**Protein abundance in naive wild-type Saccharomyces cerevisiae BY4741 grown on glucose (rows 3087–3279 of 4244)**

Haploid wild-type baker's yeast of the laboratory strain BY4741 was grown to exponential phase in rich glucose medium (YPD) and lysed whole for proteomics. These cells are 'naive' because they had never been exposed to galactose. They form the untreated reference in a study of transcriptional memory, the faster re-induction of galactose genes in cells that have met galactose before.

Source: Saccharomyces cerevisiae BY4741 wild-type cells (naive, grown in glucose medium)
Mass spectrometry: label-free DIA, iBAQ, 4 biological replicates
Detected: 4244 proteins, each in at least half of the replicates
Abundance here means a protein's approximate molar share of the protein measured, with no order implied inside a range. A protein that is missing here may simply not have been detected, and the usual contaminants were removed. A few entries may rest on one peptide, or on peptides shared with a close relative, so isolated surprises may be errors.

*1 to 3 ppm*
AAC3
AFT1
ARO10
ARP6
ATG2
AVO1
AVT3
AXL2
BCS1
BEM4
BET2
BLI1
BMT5
BNI1
BUD4
BUD7
BXI1
CAD1
CAK1
CAT5
CAT8
CDC16
CHS3
CIN2
CLB1
CNM67
COG1
COG2
COQ9
COS8
CPR8
CRG1
CSM3
CTI6
CTO1
CUS2
CYK3
CYT2
DCR2
DFG16
DGA1
DSC2
EAF5
ECM4
EFM3
ELG1
EMA19
EMI1
EUC1
FAF1
FKH2
FMP25
FYV4
GDS1
GEF1
GYP7
HDA3
HUL5
ICE2
ILM1
INM2
IRC5
IRR1
ITC1
KIP3
KTR7
LAM6
LCB5
LGE1
LOT5
MAG2
MDL2
MDS3
MET18
MET31
MIC27
MMR1
MNR2
MRC1
MRPS9
MSC2
MSL1
MSN1
MSS4
MSY1
MUK1
NAM9
NMD2
NNF1
NST1
NUF2
NUP42
OCA6
OSW7
PAH1
PCL7
PEF1
PEX3
PEX4
PGA1
PMT5
POL4
PPH3
PRK1
PRP28
PRP3
PRP45
PSF1
PSY2
RAD3
RAV1
RCN1
RCR1
RCY1
RMD1
RMD8
RML2
RNR3
RSA1
RSM28
RTC5
RTT101
RTT107
SAC7
SAF1
SAS5
SCM4
SEA4
SEC10
SEC15
SEG2
SEN34
SET3
SHE4
SIP1
SLY41
SMC2
SMC4
SNF2
SNF8
SNZ1
SPC29
SPC34
SPT20
SRL2
SSF2
STE11
STE14
STE5
STE6
STP3
STT4
SWD1
TAP42
TCA17
TFC4
TFC8
TGL4
THI6
TIM22
TOF2
ULP1
UMP1
UPF3
VHR2
VHS3
VID22
VNX1
VPS34
VPS53
WSC2
YBL086C
YBR071W
YBR225W
YBR255C-A
YCL012C
YCL042W
YDR109C
YDR286C
YDR381C-A
YEH2
YFR018C
YGR122W
YGR250C
YJR124C
YKL075C
YLR345W
YMC2
YMR262W
YOL107W
YPL247C
YRO2
ZRT3